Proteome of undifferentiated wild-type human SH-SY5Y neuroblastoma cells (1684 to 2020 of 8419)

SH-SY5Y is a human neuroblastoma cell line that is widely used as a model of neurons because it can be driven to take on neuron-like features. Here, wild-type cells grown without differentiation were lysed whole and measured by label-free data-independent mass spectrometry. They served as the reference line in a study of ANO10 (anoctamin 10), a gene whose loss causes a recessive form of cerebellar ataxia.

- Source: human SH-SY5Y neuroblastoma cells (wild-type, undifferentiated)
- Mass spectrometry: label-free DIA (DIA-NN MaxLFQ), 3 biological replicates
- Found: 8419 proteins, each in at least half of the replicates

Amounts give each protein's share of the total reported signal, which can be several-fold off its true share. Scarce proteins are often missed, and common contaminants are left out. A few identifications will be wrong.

1684. IDH3A – Isocitrate dehydrogenase [NAD] subunit alpha, mitochondrial: 87 ppm
1685. RRP1 – Ribosomal RNA processing protein 1 homolog A: 87 ppm
1686. LMF2 – Lipase maturation factor 2: 87 ppm
1687. ARMC9 – LisH domain-containing protein ARMC9: 87 ppm
1688. FHIP2A – FHF complex subunit HOOK interacting protein 2A: 87 ppm
1689. KIF14 – Kinesin-like protein KIF14: 87 ppm
1690. ACOT13 – Acyl-coenzyme A thioesterase 13: 87 ppm
1691. RPF2 – Ribosome production factor 2 homolog: 87 ppm
1692. RFTN1 – Raftlin: 87 ppm
1693. POLR2E – DNA-directed RNA polymerases I, II, and III subunit RPABC1: 87 ppm
1694. HK2 – Hexokinase-2: 87 ppm
1695. ACSS2 – Acetyl-coenzyme A synthetase, cytoplasmic: 87 ppm
1696. BCAT2 – Branched-chain-amino-acid aminotransferase, mitochondrial: 87 ppm
1697. EMC1 – ER membrane protein complex subunit 1: 87 ppm
1698. WDR5 – WD repeat-containing protein 5: 87 ppm
1699. UBE2S – Ubiquitin-conjugating enzyme E2 S: 86 ppm
1700. XPO7 – Exportin-7: 86 ppm
1701. SLC30A7 – Zinc transporter 7: 86 ppm
1702. TMOD3 – Tropomodulin-3: 86 ppm
1703. ATP5IF1 – ATPase inhibitor, mitochondrial: 86 ppm
1704. MEPCE – 7SK snRNA methylphosphate capping enzyme: 86 ppm
1705. FLII – Protein flightless-1 homolog: 86 ppm
1706. KLC2 – Kinesin light chain 2: 86 ppm
1707. PFKL – ATP-dependent 6-phosphofructokinase, liver type: 86 ppm
1708. ADISSP – Adipose-secreted signaling protein: 86 ppm
1709. IGF2BP2 – Insulin-like growth factor 2 mRNA-binding protein 2: 86 ppm
1710. CSK – Tyrosine-protein kinase CSK: 86 ppm
1711. NDUFS7 – NADH dehydrogenase [ubiquinone] iron-sulfur protein 7, mitochondrial: 86 ppm
1712. GTF2F2 – General transcription factor IIF subunit 2: 86 ppm
1713. ATP5PD – ATP synthase peripheral stalk subunit d, mitochondrial: 86 ppm
1714. PPP2R5D – Serine/threonine-protein phosphatase 2A 56 kDa regulatory subunit delta isoform: 86 ppm
1715. ARL1 – ADP-ribosylation factor-like protein 1: 86 ppm
1716. SWAP70 – Switch-associated protein 70: 86 ppm
1717. RDH14 – Retinol dehydrogenase 14: 86 ppm
1718. RBM17 – Splicing factor 45: 85 ppm
1719. MFAP1 – Microfibrillar-associated protein 1: 85 ppm
1720. RHOT2 – Mitochondrial Rho GTPase 2: 85 ppm
1721. TMEM230 – Transmembrane protein 230: 85 ppm
1722. WDR3 – WD repeat-containing protein 3: 85 ppm
1723. PPP1R7 – Protein phosphatase 1 regulatory subunit 7: 85 ppm
1724. LNPEP – Leucyl-cystinyl aminopeptidase: 85 ppm
1725. CYFIP1 – Cytoplasmic FMR1-interacting protein 1: 85 ppm
1726. BCCIP – BRCA2 and CDKN1A-interacting protein: 85 ppm
1727. TPP1 – Tripeptidyl-peptidase 1: 85 ppm
1728. RBBP7 – Histone-binding protein RBBP7: 85 ppm
1729. ABI2 – Abl interactor 2: 85 ppm
1730. RRP1B – Ribosomal RNA processing protein 1 homolog B: 85 ppm
1731. USP9X – Ubiquitin carboxyl-terminal hydrolase 9X: 85 ppm
1732. PLCB3 – 1-phosphatidylinositol 4,5-bisphosphate phosphodiesterase beta-3: 85 ppm
1733. FIP1L1 – Pre-mRNA 3'-end-processing factor FIP1: 85 ppm
1734. MCCC2 – Methylcrotonoyl-CoA carboxylase beta chain, mitochondrial: 85 ppm
1735. SAFB2 – Scaffold attachment factor B2: 84 ppm
1736. WIPF1 – WAS/WASL-interacting protein family member 1: 84 ppm
1737. GBP1 – Guanylate-binding protein 1: 84 ppm
1738. ATP6V1G1 – V-type proton ATPase subunit G 1: 84 ppm
1739. NAPA – Alpha-soluble NSF attachment protein: 84 ppm
1740. AP2A2 – AP-2 complex subunit alpha-2: 84 ppm
1741. TAF15 – TATA-binding protein-associated factor 2N: 84 ppm
1742. TM9SF2 – Transmembrane 9 superfamily member 2: 84 ppm
1743. LPCAT2 – Lysophosphatidylcholine acyltransferase 2: 84 ppm
1744. QNG1 – Queuosine 5'-phosphate N-glycosylase/hydrolase: 84 ppm
1745. MAPK3 – Mitogen-activated protein kinase 3: 84 ppm
1746. PTRH2 – Peptidyl-tRNA hydrolase 2, mitochondrial: 84 ppm
1747. CPSF1 – Cleavage and polyadenylation specificity factor subunit 1: 84 ppm
1748. DCK – Deoxycytidine kinase: 84 ppm
1749. CCDC25 – Coiled-coil domain-containing protein 25: 84 ppm
1750. NHLRC2 – NHL repeat-containing protein 2: 84 ppm
1751. CAP2 – Adenylyl cyclase-associated protein 2: 83 ppm
1752. CHMP4A – Charged multivesicular body protein 4a: 83 ppm
1753. ANKRD54 – Ankyrin repeat domain-containing protein 54: 83 ppm
1754. DHX30 – ATP-dependent RNA helicase DHX30: 83 ppm
1755. GALE – UDP-glucose 4-epimerase: 83 ppm
1756. NCBP2 – Nuclear cap-binding protein subunit 2: 83 ppm
1757. MRPL19 – Large ribosomal subunit protein bL19m: 83 ppm
1758. CTNNBL1 – Beta-catenin-like protein 1: 83 ppm
1759. AGPS – Alkyldihydroxyacetonephosphate synthase, peroxisomal: 83 ppm
1760. IVD – Isovaleryl-CoA dehydrogenase, mitochondrial: 83 ppm
1761. QDPR – Dihydropteridine reductase: 83 ppm
1762. MED1 – Mediator of RNA polymerase II transcription subunit 1: 83 ppm
1763. UTP14A – U3 small nucleolar RNA-associated protein 14 homolog A: 83 ppm
1764. YTHDF2 – YTH domain-containing family protein 2: 82 ppm
1765. PLRG1 – Pleiotropic regulator 1: 82 ppm
1766. ADPGK – ADP-dependent glucokinase: 82 ppm
1767. MTREX – Exosome RNA helicase MTR4: 82 ppm
1768. PNPT1 – Polyribonucleotide nucleotidyltransferase 1, mitochondrial: 82 ppm
1769. LSM14B – Protein LSM14 homolog B: 82 ppm
1770. FNDC3B – Fibronectin type III domain-containing protein 3B: 82 ppm
1771. PGRMC1 – Membrane-associated progesterone receptor component 1: 82 ppm
1772. EMC7 – Endoplasmic reticulum membrane protein complex subunit 7: 82 ppm
1773. ELMOD2 – ELMO domain-containing protein 2: 82 ppm
1774. PGLS – 6-phosphogluconolactonase: 82 ppm
1775. ECPAS – Proteasome adapter and scaffold protein ECM29: 82 ppm
1776. CRK – Adapter molecule crk: 82 ppm
1777. SEC24B – Protein transport protein Sec24B: 82 ppm
1778. RRS1 – Ribosome biogenesis regulatory protein homolog: 82 ppm
1779. EMC2 – ER membrane protein complex subunit 2: 82 ppm
1780. POLR2B – DNA-directed RNA polymerase II subunit RPB2: 82 ppm
1781. LSS – Lanosterol synthase: 82 ppm
1782. GNA11 – Guanine nucleotide-binding protein subunit alpha-11: 82 ppm
1783. PLPBP – Pyridoxal phosphate homeostasis protein: 82 ppm
1784. SNTB2 – Beta-2-syntrophin: 82 ppm
1785. LYPLA1 – Acyl-protein thioesterase 1: 81 ppm
1786. MRPL37 – Large ribosomal subunit protein mL37: 81 ppm
1787. GAR1 – H/ACA ribonucleoprotein complex subunit 1: 81 ppm
1788. MLEC – Malectin: 81 ppm
1789. MRPS15 – Small ribosomal subunit protein uS15m: 81 ppm
1790. ACADSB – Short/branched chain specific acyl-CoA dehydrogenase, mitochondrial: 81 ppm
1791. NUP85 – Nuclear pore complex protein Nup85: 81 ppm
1792. ARPC1A – Actin-related protein 2/3 complex subunit 1A: 81 ppm
1793. SCO1 – Protein SCO1 homolog, mitochondrial: 81 ppm
1794. MPDU1 – Mannose-P-dolichol utilization defect 1 protein: 81 ppm
1795. NIPSNAP3A – Protein NipSnap homolog 3A: 81 ppm
1796. TMED5 – Transmembrane emp24 domain-containing protein 5: 81 ppm
1797. MTPAP – Poly(A) RNA polymerase, mitochondrial: 81 ppm
1798. TTLL12 – Tubulin--tyrosine ligase-like protein 12: 81 ppm
1799. CBR3 – Carbonyl reductase [NADPH] 3: 81 ppm
1800. MTPN – Myotrophin: 81 ppm
1801. LIN7C – Protein lin-7 homolog C: 81 ppm
1802. DNAJC19 – Mitochondrial import inner membrane translocase subunit TIM14: 81 ppm
1803. DCTN4 – Dynactin subunit 4: 81 ppm
1804. WDFY1 – WD repeat and FYVE domain-containing protein 1: 81 ppm
1805. BCAP29 – B-cell receptor-associated protein 29: 81 ppm
1806. DNMBP – Dynamin-binding protein: 80 ppm
1807. FXR2 – RNA-binding protein FXR2: 80 ppm
1808. FBN1 – Fibrillin-1: 80 ppm
1809. SLC25A20 – Mitochondrial carnitine/acylcarnitine carrier protein: 80 ppm
1810. THYN1 – Thymocyte nuclear protein 1: 80 ppm
1811. NUP155 – Nuclear pore complex protein Nup155: 80 ppm
1812. PDE12 – 2',5'-phosphodiesterase 12: 80 ppm
1813. CEPT1 – Choline/ethanolaminephosphotransferase 1: 80 ppm
1814. P3H3 – Prolyl 3-hydroxylase 3: 80 ppm
1815. ATP6V1D – V-type proton ATPase subunit D: 80 ppm
1816. SYNGR2 – Synaptogyrin-2: 80 ppm
1817. RPL26 – Large ribosomal subunit protein uL24: 80 ppm
1818. ATAD1 – Outer mitochondrial transmembrane helix translocase: 80 ppm
1819. NRDC – Nardilysin: 79 ppm
1820. NDUFA8 – NADH dehydrogenase [ubiquinone] 1 alpha subcomplex subunit 8: 79 ppm
1821. NSA2 – Ribosome biogenesis protein NSA2 homolog: 79 ppm
1822. PIP4K2C – Phosphatidylinositol 5-phosphate 4-kinase type-2 gamma: 79 ppm
1823. GRWD1 – Glutamate-rich WD repeat-containing protein 1: 79 ppm
1824. TGFB1 – Transforming growth factor beta-1 proprotein: 79 ppm
1825. REEP5 – Receptor expression-enhancing protein 5: 79 ppm
1826. HAGH – Hydroxyacylglutathione hydrolase, mitochondrial: 79 ppm
1827. HMBS – Porphobilinogen deaminase: 79 ppm
1828. ARMC10 – Armadillo repeat-containing protein 10: 79 ppm
1829. XPO5 – Exportin-5: 79 ppm
1830. DHCR7 – 7-dehydrocholesterol reductase: 79 ppm
1831. MCU – Calcium uniporter protein, mitochondrial: 79 ppm
1832. HS2ST1 – Heparan sulfate 2-O-sulfotransferase 1: 79 ppm
1833. TRAPPC3 – Trafficking protein particle complex subunit 3: 78 ppm
1834. RCN1 – Reticulocalbin-1: 78 ppm
1835. USP7 – Ubiquitin carboxyl-terminal hydrolase 7: 78 ppm
1836. NEXN – Nexilin: 78 ppm
1837. CDC42EP3 – Cdc42 effector protein 3: 78 ppm
1838. TCAF1 – TRPM8 channel-associated factor 1: 78 ppm
1839. ENSA – Alpha-endosulfine: 78 ppm
1840. RBBP6 – E3 ubiquitin-protein ligase RBBP6: 78 ppm
1841. ALKBH8 – tRNA (carboxymethyluridine(34)-5-O)-methyltransferase ALKBH8: 78 ppm
1842. UBE2O – (E3-independent) E2 ubiquitin-conjugating enzyme: 78 ppm
1843. ZW10 – Centromere/kinetochore protein zw10 homolog: 78 ppm
1844. MADD – MAP kinase-activating death domain protein: 78 ppm
1845. TNS3 – Tensin-3: 78 ppm
1846. VPS45 – Vacuolar protein sorting-associated protein 45: 78 ppm
1847. C11orf68 – UPF0696 protein C11orf68: 77 ppm
1848. HAUS6 – HAUS augmin-like complex subunit 6: 77 ppm
1849. LRRFIP1 – Leucine-rich repeat flightless-interacting protein 1: 77 ppm
1850. NUP153 – Nuclear pore complex protein Nup153: 77 ppm
1851. EXOSC9 – Exosome complex component RRP45: 77 ppm
1852. FAM114A2 – Protein FAM114A2: 77 ppm
1853. ECHDC1 – Ethylmalonyl-CoA decarboxylase: 77 ppm
1854. JMJD6 – Bifunctional arginine demethylase and lysyl-hydroxylase JMJD6: 77 ppm
1855. GOLIM4 – Golgi integral membrane protein 4: 77 ppm
1856. DNM3 – Dynamin-3: 77 ppm
1857. MRPS31 – Small ribosomal subunit protein mS31: 77 ppm
1858. HIBCH – 3-hydroxyisobutyryl-CoA hydrolase, mitochondrial: 77 ppm
1859. SMCHD1 – Structural maintenance of chromosomes flexible hinge domain-containing protein 1: 77 ppm
1860. MRPS30 – Large ribosomal subunit protein mL65: 76 ppm
1861. PWP1 – Periodic tryptophan protein 1 homolog: 76 ppm
1862. EXOC4 – Exocyst complex component 4: 76 ppm
1863. REEP4 – Receptor expression-enhancing protein 4: 76 ppm
1864. DIMT1 – Dimethyladenosine transferase: 76 ppm
1865. CENPV – Centromere protein V: 76 ppm
1866. CHMP6 – Charged multivesicular body protein 6: 76 ppm
1867. PRRC1 – Protein PRRC1: 76 ppm
1868. GSPT2 – Eukaryotic peptide chain release factor GTP-binding subunit ERF3B: 76 ppm
1869. DAP3 – Small ribosomal subunit protein mS29: 76 ppm
1870. MRPS17 – Small ribosomal subunit protein uS17m: 76 ppm
1871. NUDCD3 – NudC domain-containing protein 3: 76 ppm
1872. EIF2B3 – Translation initiation factor eIF2B subunit gamma: 76 ppm
1873. PLCG1 – 1-phosphatidylinositol 4,5-bisphosphate phosphodiesterase gamma-1: 76 ppm
1874. GPKOW – G-patch domain and KOW motifs-containing protein: 76 ppm
1875. CAPZA2 – F-actin-capping protein subunit alpha-2: 76 ppm
1876. PLXNB2 – Plexin-B2: 76 ppm
1877. KPNA1 – Importin subunit alpha-5: 76 ppm
1878. NDUFB11 – NADH dehydrogenase [ubiquinone] 1 beta subcomplex subunit 11, mitochondrial: 76 ppm
1879. DNAJA3 – DnaJ homolog subfamily A member 3, mitochondrial: 76 ppm
1880. ALDH16A1 – Aldehyde dehydrogenase family 16 member A1: 75 ppm
1881. RAB23 – Ras-related protein Rab-23: 75 ppm
1882. STXBP1 – Syntaxin-binding protein 1: 75 ppm
1883. PPM1F – Protein phosphatase 1F: 75 ppm
1884. XPOT – Exportin-T: 75 ppm
1885. RDH11 – Retinol dehydrogenase 11: 75 ppm
1886. TXNDC9 – Thioredoxin domain-containing protein 9: 75 ppm
1887. GIPC1 – PDZ domain-containing protein GIPC1: 75 ppm
1888. KYAT3 – Kynurenine--oxoglutarate transaminase 3: 75 ppm
1889. NLN – Neurolysin, mitochondrial: 75 ppm
1890. ABI1 – Abl interactor 1: 75 ppm
1891. FKBP7 – Peptidyl-prolyl cis-trans isomerase FKBP7: 75 ppm
1892. CHMP1B – Charged multivesicular body protein 1b: 74 ppm
1893. ME1 – NADP-dependent malic enzyme: 74 ppm
1894. SUPT5H – Transcription elongation factor SPT5: 74 ppm
1895. NCOA5 – Nuclear receptor coactivator 5: 74 ppm
1896. EXOSC1 – Exosome complex component CSL4: 74 ppm
1897. SNX5 – Sorting nexin-5: 74 ppm
1898. TMEM214 – Transmembrane protein 214: 74 ppm
1899. CDC42BPB – Serine/threonine-protein kinase MRCK beta: 74 ppm
1900. EHBP1L1 – EH domain-binding protein 1-like protein 1: 74 ppm
1901. RAB5B – Ras-related protein Rab-5B: 74 ppm
1902. CLUH – Clustered mitochondria protein homolog: 74 ppm
1903. SZRD1 – SUZ RNA-binding domain-containing: 74 ppm
1904. AQR – RNA helicase aquarius: 74 ppm
1905. KIF2A – Kinesin-like protein KIF2A: 74 ppm
1906. TGFB1I1 – Transforming growth factor beta-1-induced transcript 1 protein: 74 ppm
1907. ZC3H14 – Zinc finger CCCH domain-containing protein 14: 74 ppm
1908. TMED2 – Transmembrane emp24 domain-containing protein 2: 74 ppm
1909. ERGIC3 – Endoplasmic reticulum-Golgi intermediate compartment protein 3: 74 ppm
1910. LRCH2 – Leucine-rich repeat and calponin homology domain-containing protein 2: 74 ppm
1911. ZNF326 – DBIRD complex subunit ZNF326: 74 ppm
1912. TOR1B – Torsin-1B: 74 ppm
1913. CORO7 – Coronin-7: 74 ppm
1914. DST – Dystonin: 73 ppm
1915. MRPL13 – Large ribosomal subunit protein uL13m: 73 ppm
1916. SPR – Sepiapterin reductase: 73 ppm
1917. LLPH – Protein LLP homolog: 73 ppm
1918. CRKL – Crk-like protein: 73 ppm
1919. UTP4 – U3 small nucleolar RNA-associated protein 4 homolog: 73 ppm
1920. RAD50 – DNA repair protein RAD50: 73 ppm
1921. NDRG3 – Protein NDRG3: 73 ppm
1922. ADSL – Adenylosuccinate lyase: 73 ppm
1923. EGLN1 – Egl nine homolog 1: 73 ppm
1924. MRPS27 – Small ribosomal subunit protein mS27: 73 ppm
1925. AFG1L – AFG1-like ATPase: 73 ppm
1926. H6PD – GDH/6PGL endoplasmic bifunctional protein: 73 ppm
1927. DDAH2 – Putative hydrolase DDAH2: 73 ppm
1928. ARIH1 – E3 ubiquitin-protein ligase ARIH1: 73 ppm
1929. TBCE – Tubulin-specific chaperone E: 73 ppm
1930. CDK5RAP2 – CDK5 regulatory subunit-associated protein 2: 73 ppm
1931. INTS11 – Integrator complex subunit 11: 73 ppm
1932. CSTF1 – Cleavage stimulation factor subunit 1: 73 ppm
1933. WDHD1 – WD repeat and HMG-box DNA-binding protein 1: 73 ppm
1934. SMARCC1 – SWI/SNF complex subunit SMARCC1: 73 ppm
1935. CLPB – Mitochondrial disaggregase: 73 ppm
1936. TEX264 – Testis-expressed protein 264: 72 ppm
1937. FKBP11 – Peptidyl-prolyl cis-trans isomerase FKBP11: 72 ppm
1938. TMT1A – Thiol S-methyltransferase TMT1A: 72 ppm
1939. RPS6KA3 – Ribosomal protein S6 kinase alpha-3: 72 ppm
1940. TRIM59 – Tripartite motif-containing protein 59: 72 ppm
1941. GHITM – Growth hormone-inducible transmembrane protein: 72 ppm
1942. UBR4 – E3 ubiquitin-protein ligase UBR4: 72 ppm
1943. HDAC1 – Histone deacetylase 1: 72 ppm
1944. UBE2T – Ubiquitin-conjugating enzyme E2 T: 72 ppm
1945. NGLY1 – Peptide-N(4)-(N-acetyl-beta-glucosaminyl)asparagine amidase: 72 ppm
1946. PUS7 – Pseudouridylate synthase 7 homolog: 72 ppm
1947. POLR2H – DNA-directed RNA polymerases I, II, and III subunit RPABC3: 72 ppm
1948. OXA1L – Mitochondrial inner membrane protein OXA1L: 72 ppm
1949. USP39 – Ubiquitin carboxyl-terminal hydrolase 39: 72 ppm
1950. MPRIP – Myosin phosphatase Rho-interacting protein: 72 ppm
1951. ACSL3 – Fatty acid CoA ligase Acsl3: 72 ppm
1952. HEATR1 – HEAT repeat-containing protein 1: 72 ppm
1953. FADS2 – Acyl-CoA 6-desaturase: 72 ppm
1954. MRPS26 – Small ribosomal subunit protein mS26: 72 ppm
1955. DDR2 – Discoidin domain-containing receptor 2: 72 ppm
1956. VKORC1L1 – Vitamin K epoxide reductase complex subunit 1-like protein 1: 72 ppm
1957. PRKAG1 – 5'-AMP-activated protein kinase subunit gamma-1: 72 ppm
1958. VMA21 – Vacuolar ATPase assembly integral membrane protein VMA21: 72 ppm
1959. GNPNAT1 – Glucosamine 6-phosphate N-acetyltransferase: 72 ppm
1960. IQGAP3 – Ras GTPase-activating-like protein IQGAP3: 72 ppm
1961. CARHSP1 – Calcium-regulated heat-stable protein 1: 72 ppm
1962. POLR1B – DNA-directed RNA polymerase I subunit RPA2: 71 ppm
1963. GOLM2 – Protein GOLM2: 71 ppm
1964. PSMB8 – Proteasome subunit beta type-8: 71 ppm
1965. PAM16 – Mitochondrial import inner membrane translocase subunit TIM16: 71 ppm
1966. YME1L1 – ATP-dependent zinc metalloprotease YME1L1: 71 ppm
1967. TBL2 – Transducin beta-like protein 2: 71 ppm
1968. ADK – Adenosine kinase: 71 ppm
1969. BLM – RecQ-like DNA helicase BLM: 71 ppm
1970. KRR1 – KRR1 small subunit processome component homolog: 71 ppm
1971. CEBPZ – CCAAT/enhancer-binding protein zeta: 71 ppm
1972. GLB1 – Beta-galactosidase: 71 ppm
1973. FAF1 – FAS-associated factor 1: 71 ppm
1974. RABGAP1 – Rab GTPase-activating protein 1: 71 ppm
1975. HOOK3 – Protein Hook homolog 3: 71 ppm
1976. PNO1 – RNA-binding protein PNO1: 71 ppm
1977. DOCK7 – Dedicator of cytokinesis protein 7: 71 ppm
1978. RANBP3 – Ran-binding protein 3: 71 ppm
1979. RAD23B – UV excision repair protein RAD23 homolog B: 71 ppm
1980. IRF2BP2 – Interferon regulatory factor 2-binding protein 2: 71 ppm
1981. MRPL11 – Large ribosomal subunit protein uL11m: 70 ppm
1982. OSBPL3 – Oxysterol-binding protein-related protein 3: 70 ppm
1983. APPL1 – DCC-interacting protein 13-alpha: 70 ppm
1984. FKBP8 – Peptidyl-prolyl cis-trans isomerase FKBP8: 70 ppm
1985. MRPL41 – Large ribosomal subunit protein mL41: 70 ppm
1986. SNX17 – Sorting nexin-17: 70 ppm
1987. STK39 – STE20/SPS1-related proline-alanine-rich protein kinase: 70 ppm
1988. MRPS18A – Large ribosomal subunit protein mL66: 70 ppm
1989. DUSP3 – Dual specificity protein phosphatase 3: 70 ppm
1990. ADD3 – Gamma-adducin: 70 ppm
1991. PCYT1A – Choline-phosphate cytidylyltransferase A: 70 ppm
1992. EXOSC6 – Exosome complex component MTR3: 70 ppm
1993. TNIK – TRAF2 and NCK-interacting protein kinase: 70 ppm
1994. ATP1B3 – Sodium/potassium-transporting ATPase subunit beta-3: 70 ppm
1995. CCAR1 – Cell division cycle and apoptosis regulator protein 1: 70 ppm
1996. GSK3B – Glycogen synthase kinase-3 beta: 70 ppm
1997. TTC1 – Tetratricopeptide repeat protein 1: 70 ppm
1998. CTBP1 – C-terminal-binding protein 1: 70 ppm
1999. ARFIP2 – Arfaptin-2: 69 ppm
2000. NDUFB5 – NADH dehydrogenase [ubiquinone] 1 beta subcomplex subunit 5, mitochondrial: 69 ppm
2001. HRAS – GTPase HRas: 69 ppm
2002. PSME3IP1 – PSME3-interacting protein: 69 ppm
2003. SMARCA4 – SWI/SNF-related matrix-associated actin-dependent regulator of chromatin subfamily A member 4: 69 ppm
2004. CUL3 – Cullin-3: 69 ppm
2005. ACSL4 – Long-chain-fatty-acid--CoA ligase 4: 69 ppm
2006. WDR36 – WD repeat-containing protein 36: 69 ppm
2007. MAVS – Mitochondrial antiviral-signaling protein: 69 ppm
2008. HIBADH – 3-hydroxyisobutyrate dehydrogenase, mitochondrial: 69 ppm
2009. MRPL44 – Large ribosomal subunit protein mL44: 69 ppm
2010. GNAQ – Guanine nucleotide-binding protein G(q) subunit alpha: 69 ppm
2011. BPNT2 – Golgi-resident adenosine 3',5'-bisphosphate 3'-phosphatase: 69 ppm
2012. CMTR1 – Cap-specific mRNA (nucleoside-2'-O-)-methyltransferase 1: 69 ppm
2013. PHLDB1 – Pleckstrin homology-like domain family B member 1: 69 ppm
2014. DCPS – m7GpppX diphosphatase: 69 ppm
2015. TSPYL5 – Testis-specific Y-encoded-like protein 5: 69 ppm
2016. SQSTM1 – Sequestosome-1: 69 ppm
2017. MRPS18B – Small ribosomal subunit protein mS40: 69 ppm
2018. ZC3H12C – Probable ribonuclease ZC3H12C: 69 ppm
2019. PXDN – Peroxidasin homolog: 69 ppm
2020. MRPL15 – Large ribosomal subunit protein uL15m: 69 ppm